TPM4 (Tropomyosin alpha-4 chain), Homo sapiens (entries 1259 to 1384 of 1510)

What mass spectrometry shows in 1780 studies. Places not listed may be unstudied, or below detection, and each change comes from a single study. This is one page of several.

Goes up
- active eosinophilic esophagitis vs controls without active disease [esophageal biopsies from people]: 2× (n=15)
- Httex1 72Q-GFP vs GFP alone [urea-soluble insoluble fraction of human HEK293 cells transfected with huntingtin exon 1 constructs]: 2.6× (n=3)
- AAV5 triple transfection (72 h) vs mock transfection [human FreeStyle 293-F (HEK293) suspension cells]: 1.5× (n=3)
- MRPS31 knockout vs wild type [human HEK293 cells]: 2× (n=4)
- GTPBP8 knockout vs wild type [mitochondria isolated from human HEK293 cells]: 1.8× (n=3)
- COX6B1 knockout vs wild type [human HEK293 cells]: 2× (n=3)
- ATP5F1B knockout vs wild type [human HEK293 cells]: 2.9× (n=3)
- SDHA knockout vs control [human HEK293 cells]: 2.4× (n=3)
- MLN4924 (2 µM, 24 h) vs DMSO [human HEK293T cells]: 2.2× (n=3)
- chronic heat stress 39 °C for 4 days vs 37 °C, Hsp90α knockout [human HEK293T cells]: 2× (n=3)
- chronic heat stress 39 °C for 4 days vs 37 °C, Hsp90β knockout [human HEK293T cells]: 1.9× (n=3)
- day 12 of hepatogenic differentiation vs day 0 undifferentiated [human induced pluripotent stem cells undergoing hepatogenic differentiation]: 2.2× (n=4)
- day 12 of HC3X differentiation vs day 0 undifferentiated [human induced pluripotent stem cells undergoing hepatogenic differentiation]: 2.2× (n=4)
- day 20 of HC3X differentiation vs day 0 undifferentiated [human induced pluripotent stem cells undergoing hepatogenic differentiation]: 2× (n=4)
- ATRA (10 µM, 72 h) vs no ATRA, wild type [human HL-60 cells]: 2.1× (n=2)
- sodium butyrate (0.5 mM, 5 days) vs undifferentiated [human HL-60 clone 15 cells]: 2.9× (n=4)
- sodium butyrate plus IL-5 (5 days) vs undifferentiated [human HL-60 clone 15 cells]: 3.3× (n=4)
- CD44 siRNA knockdown vs control [human Hs578T breast cancer cells]: 1.8× (n=3)
- PSTK knockout vs wild type, both treated with BSO [human HT-1080 cells]: 6.7× (n=5)
- BSO vs untreated, in PSTK knockout cells [human HT-1080 cells]: 5.5× (n=5)
- induced hepatocytes vs iPSCs, both control [induced hepatocytes differentiated from human iPSCs in culture vs human induced pluripotent stem cells]: 2.7× (n=5)
- day 12 vs day 0 of neuronal differentiation [H9 human embryonic stem cells differentiating into induced neurons by NGN2 induction]: 1.4× (n=2)
- lesional psoriasis skin vs healthy control skin [laser-microdissected inner epidermis (excluding stratum corneum) of human skin biopsies]: 1.8× (n=8)
- day 60 vs day 5 of maturation, cTnC D65A mutant [human iPSC-derived cardiomyocytes]: 2.6× (n=3)
- day 17 of differentiation vs day 0 [human induced pluripotent stem cells differentiated into keratinocytes in culture]: 1.9× (n=5)
- day 7 of differentiation vs day 0 iPSCs [human Ff-I01 iPSCs differentiated into hepatocyte-like cells in 2D culture]: 2.5× (n=3)
- day 9 of differentiation vs day 0 iPSCs [human Ff-I01 iPSCs differentiated into hepatocyte-like cells in 2D culture]: 2.1× (n=3)
- day 11 of differentiation vs day 0 iPSCs [human Ff-I01 iPSCs differentiated into hepatocyte-like cells in 2D culture]: 1.7× (n=3)
- day 13 of differentiation vs day 0 iPSCs [human Ff-I01 iPSCs differentiated into hepatocyte-like cells in 2D culture]: 1.5× (n=3); this study has 2 more such comparisons
- chronic BRAF-inhibitor resistant vs parental, both DMSO-treated [human K029A melanoma cells]: 2.7× (n=3)
- pitavastatin plus GGPP vs pitavastatin alone, in BRAF-inhibitor resistant cells [human K029A melanoma cells]: 2.6× (n=3)
- PMA vs untreated, in SNORD127-inactivated cells [human K562 cells with SNORD127 gene inactivated]: 3.1× (n=3)
- PMA vs untreated, in SNORD91A-inactivated cells [human K562 cells with SNORD91A gene inactivated]: 2.5× (n=4)
- heat shock (1 h recovery) vs mock shock [NP-40-soluble proteins of human K562 cells]: 1.5× (n=3)
- MYLIP knockdown vs non-targeting control [lysosomes isolated by Lyso-IP from human K562 CRISPRi cells (total lysosomal extract)]: 1.9× (n=3)
- day 34 vs day 22 of differentiation [kidney organoids differentiated from human induced pluripotent stem cells]: 2.1× (n=3)
- RUNX1 depletion vs control [RNA-crosslinked protein interphase (OOPS) from human KU812 cells]: 2× (n=3)
- lymphocyte-rich hepatocellular carcinoma vs adjacent normal tissue [formalin-fixed paraffin-embedded liver tissue from patients with hepatocellular carcinoma]: 1.9× (n=13)
- severe alcohol-related hepatitis vs healthy liver [RIPA-soluble protein fraction of human liver tissue]: 4.4× (n=11)
- alcohol-related cirrhosis vs healthy liver [RIPA-soluble protein fraction of human liver tissue]: 3× (n=11)
- 10 nM R1881 vs ethanol vehicle [human LNCaP cells grown in charcoal-stripped serum medium]: 1.9× (n=3)
- day 15 of differentiation vs day 0, wild type [human LUHMES cells differentiated towards neurons in culture]: 1.7× (n=3)
- M1 macrophages vs monocytes [monocyte-derived myeloid cells from healthy human blood donors vs monocytes from healthy human blood donors]: 2.3× (n=3)
- M2 macrophages vs monocytes [monocyte-derived myeloid cells from healthy human blood donors vs monocytes from healthy human blood donors]: 3× (n=3)
- TGF-β1 (10 days) vs untreated [human MCF10A cells]: 2.5× (n=2)
- FGF2 (24 h) vs control [human MCF-7 breast cancer cells]: 1.8× (n=3)
- FGF4 (24 h) vs control [human MCF-7 breast cancer cells]: 1.5× (n=3)
- long-term estrogen-deprived (LTED) vs parental, both serum-starved and unstimulated [human MCF7 breast cancer cells]: 2.4× (n=3)
- tamoxifen-resistant (TAMR) vs parental, both serum-starved and unstimulated [human MCF7 breast cancer cells]: 3.9× (n=3)
- long-term estrogen-deprived (LTED) cells in their own estrogen-free medium vs parental cells in normal medium [human MCF7 breast cancer cells]: 3.1× (n=3)
- tamoxifen-resistant (TAMR) cells with 4-hydroxytamoxifen vs parental cells in normal medium [human MCF7 breast cancer cells]: 2.1× (n=3)
- long-term estrogen deprivation vs parental regular medium [human MCF7 breast cancer cells]: 2.6× (n=3)
- cisplatin-resistant vs cisplatin-sensitive [human MDA-MB-231 triple-negative breast cancer cells]: 1.7× (n=3)
- MDA-MB-231 triple-negative breast cancer cells vs non-tumorigenic MCF-10A cells [human MDA-MB-231 breast cancer cells vs human MCF-10A breast epithelial cells]: 1.6× (n=9)
- PMA (96 h) vs untreated [human MO3.13 oligodendroglial cell line]: 1.6× (n=3)
- 0.5 µM azacytidine vs untreated [human MOLM-13 acute myeloid leukemia cells]: 2.3× (n=4)
- SARS-CoV-2 infection (72 h) vs mock infection [primary human nasal epithelial cells differentiated at air-liquid interface]: 1.3× (n=6)
- day 120 vs day 40 in hSYN1::dTomato+ neurons [hSYN1::dTomato-positive cells FACS-sorted from telencephalic organoids grown from human H9 dual reporter stem cells]: 1.3× (n=3)
- pancreatoblastoma vs normal [formalin-fixed paraffin-embedded pancreas tissue from people]: 2.3× (n=9)
- pancreatic ductal adenocarcinoma vs normal [formalin-fixed paraffin-embedded pancreas tissue from people]: 6.1× (n=9)
- 5 uM brequinar (24 h) vs DMSO [human PaTu-8988T pancreatic cancer cells]: 1.8× (n=3)
- long-term zinc treatment vs untreated [human PC-3 prostate cancer cells]: 1.7× (n=3)
- 12 h after enzymatic dissociation vs undissociated monolayer [human induced pluripotent stem cell-derived retinal pigment epithelium monolayers]: 1.4× (n=3)
- 48 h after enzymatic dissociation vs undissociated monolayer [human induced pluripotent stem cell-derived retinal pigment epithelium monolayers]: 1.5× (n=3)
- 10 µM TBBPA vs DMSO (8 days) [in vitro differentiated human SGBS adipocytes]: 2.7× (n=4)
- keloid scar vs adjacent normal skin [normal skin tissue adjacent to keloid scars from patients]: 2.7× (n=6)
- primary ciliary dyskinesia vs cystic fibrosis before therapy [sputum of adults and adolescents]: 1.7× (n=29)
- hypoxia vs normoxia, both at pH 7.4 [human SW1222 colorectal cancer cells]: 1.6× (n=3)
- 40 nM bis-HTE-dd-cGAMP for 18 h vs untreated [human THP-1 monocytic cells]: 1.9× (n=4)
- PMA-differentiated M0 macrophages vs undifferentiated THP-1 monocytes [PMA-differentiated human THP-1 macrophages vs human THP-1 cells]: 2× (n=3)
- prostratin vs untreated [human U1 promonocytic cells latently infected with HIV-1]: 1.3× (n=3)
- TBXT-inhibiting DARPin D4 vs control DARPin E3_5, both with IGFBP3 knockout [human UM-Chor1 chordoma cells expressing Cas9]: 1.7× (n=3)
- reconditioning with whole blood vs decellularized [tissue-engineered human veins]: 1.9× (n=15)
- MS chronic inactive lesion vs control white matter [laser-microdissected formalin-fixed post-mortem human brain tissue]: 2.2× (n=3)
- aging vs control [human WI-38 fibroblast cells]: 1.9×

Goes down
- 22Rv1 prostate cancer cells vs benign RWPE-1 cells, both in MEM [human 22Rv1 prostate cancer cells vs human RWPE-1 benign prostate epithelial cells]: 2.1× (n=3)
- dBET6-resistant vs parental [human A1847 ovarian cancer cells]: 1.7× (n=4)
- thalidomide-degrader-resistant vs parental [human A1847 ovarian cancer cells]: 1.7× (n=4)
- adrenocortical tumour vs normal adrenal tissue [adrenal gland tissue from children]: 1.9× (n=32)
- Y-39983 ROCK inhibitor (1 µM, 48 h) vs vehicle control [human ARPE-19 retinal pigment epithelial cells]: 1.6× (n=3)
- COVID-19 pneumonia vs healthy donors [Top14 abundant-protein-depleted blood plasma from adult humans]: 3.3× (n=10)
- 7 days storage vs immediate processing, citrate tube [large extracellular vesicles isolated from blood plasma of healthy adults]: 5.7× (n=3)
- adipogenic differentiation (14 days) vs undifferentiated [human bone marrow-derived mesenchymal stromal cells expanded in culture]: 2.8× (n=5)
- day 70 vs day 0 of differentiation [human cerebral organoids derived from stem cells]: 1.5× (n=4)
- day 120 vs day 0 of differentiation [human cerebral organoids derived from stem cells]: 1.7× (n=4)
- wild-type anastellin (30 µM, 24 h) vs untreated [conditioned basal media from primary human coronary artery smooth muscle cells]: 2.5× (n=3)
- neurons vs neural progenitor cells [cortical neurons differentiated from human induced pluripotent stem cells vs neural progenitor cells differentiated from human induced pluripotent stem cells]: 2.8× (n=6)
- cortical organoids (IDMA medium) vs undifferentiated iPSCs [10-week cortical organoids differentiated from human induced pluripotent stem cells vs human induced pluripotent stem cells (UCLiOO017-A-1 line)]: 2.7× (n=3)
- cortical organoids (BrainPhys medium) vs undifferentiated iPSCs [10-week cortical organoids differentiated from human induced pluripotent stem cells vs human induced pluripotent stem cells (UCLiOO017-A-1 line)]: 3.6× (n=3)
- STM METTL3 inhibitor vs DMSO [secreted proteins in conditioned medium of cultured human cells]: 2.2× (n=4)
- 14 days of differentiation (PBS) vs undifferentiated [human neural stem cells differentiated in culture for 14 days vs human neural stem cells in culture]: 1.8× (n=3)
- 30 days of differentiation vs undifferentiated stem cells [human neocortex-derived neuroepithelial stem cell cultures]: 6.4× (n=3)
- 60 days of differentiation vs undifferentiated stem cells [human neocortex-derived neuroepithelial stem cell cultures]: 12× (n=3)
- 90 days of differentiation vs undifferentiated stem cells [human neocortex-derived neuroepithelial stem cell cultures]: 8.9× (n=3)
- 120 days of differentiation vs undifferentiated stem cells [human neocortex-derived neuroepithelial stem cell cultures]: 8.5× (n=2)
- rosiglitazone vs solvent control [adipocytes differentiated in culture from stromal vascular fraction cells of human subcutaneous adipose tissue]: 2.3× (n=7)
- eosinophilic esophagitis vs healthy control [esophageal epithelial biopsies from adults]: 5.7× (n=10)
- SBDS siRNA vs AllStars control siRNA, 4 days [human foreskin fibroblast line hFF]: 1.3× (n=3)
- V8 protease (24 h) vs vehicle control [culture medium of human HaCaT keratinocytes]: 2.1× (n=5)
- E326K GCase overexpression vs empty vector [human Flp-In T-REx HEK293 cells inducibly expressing V5-FLAG-tagged GCase or empty vector]: 1.4× (n=2)
- MG132 vs DMSO in cysteine-free medium [human HEK293T cells]: 1.6× (n=4)
- HCMV infection (48 h) vs mock, in wild-type cells [human HFF-1 foreskin fibroblasts]: 1.6× (n=4)
- HCMV infection (72 h) vs mock, in wild-type cells [human HFF-1 foreskin fibroblasts]: 2.1× (n=4)
- HCMV infection (48 h) vs mock, in ZAP knockout cells [human HFF-1 foreskin fibroblasts]: 1.7× (n=4)
- HCMV infection (72 h) vs mock, in ZAP knockout cells [human HFF-1 foreskin fibroblasts]: 2× (n=4)
- Torin2 (24 h) vs DMSO [human HMC3 microglial cells]: 2.2× (n=3)
- poliovirus (3 h) vs mock [polysomes isolated from human Huh7 cells]: 6.6× (n=3)
- poliovirus (4 h) vs mock [polysomes isolated from human Huh7 cells]: 12× (n=3)
- PHLDA1 silencing vs control shRNA [human IMR-32 neuroblastoma cells stably transduced with shRNA lentivirus]: 1.8× (n=5)
- Ngn2-induced neurons (18 days) vs hiPSCs [human hiPSC-derived Ngn2-induced neurons vs human hiPSCs]: 3.3× (n=2)
- day 14 of neuronal induction vs undifferentiated iPSCs [human iPSC-derived cells carrying doxycycline-inducible NGN2, cultured feeder-free]: 2× (n=3)
- iPSC 201B7 vs parental dermal fibroblasts [human induced pluripotent stem cells 201B7 vs human dermal fibroblasts HDF1388 in culture]: 3.3× (n=3)
- aneurysm tissue without thrombus vs control aorta [infrarenal abdominal aorta tissue from human adults]: 4.4× (n=5)
- day 60 vs day 5 of maturation, wild type [human iPSC-derived cardiomyocytes]: 2.4× (n=3)
- day 14 of neuronal differentiation vs undifferentiated iPSCs [human KOLF2.1J iPSCs differentiated into neurons in culture]: 1.8× (n=5)
- day 21 of neuronal differentiation vs undifferentiated iPSCs [human KOLF2.1J iPSCs differentiated into neurons in culture]: 1.7× (n=5)
- day 28 of neuronal differentiation vs undifferentiated iPSCs [human KOLF2.1J iPSCs differentiated into neurons in culture]: 2.3× (n=5)
- pitavastatin (24 h) vs DMSO, in BRAF-inhibitor resistant cells [human K029A melanoma cells]: 2.1× (n=3)
- ATP6V1E1 knockdown vs non-targeting control [lysosomes isolated by Lyso-IP from human K562 CRISPRi cells (total lysosomal extract)]: 2.2× (n=3)
- chromophobe renal cell carcinoma tumour vs adjacent healthy kidney tissue [adjacent non-tumour kidney tissue from patients with chromophobe renal cell carcinoma]: 2.4× (n=10)
- differentiation day 2 (48 h) vs proliferating myoblasts (day -1) [immortalized human KM155C25 skeletal muscle satellite cells]: 1.8× (n=3)
- differentiation day 3 (72 h) vs proliferating myoblasts (day -1) [immortalized human KM155C25 skeletal muscle satellite cells]: 3.2× (n=3)
- differentiation day 4 (96 h) vs proliferating myoblasts (day -1) [immortalized human KM155C25 skeletal muscle satellite cells]: 3.5× (n=3)
- hepatocellular carcinoma vs intrahepatic cholangiocarcinoma on normal liver [fresh-frozen tumour tissue from patients with liver or bile duct cancers]: 4.1× (n=6)
- LNCaP prostate cancer cells vs benign RWPE-1 cells, both in MEM [human LNCaP prostate cancer cells vs human RWPE-1 benign prostate epithelial cells]: 3.7× (n=3)
- large cell carcinoma vs adenocarcinoma [early-stage non-small cell lung cancer tumours]: 1.5× (n=22)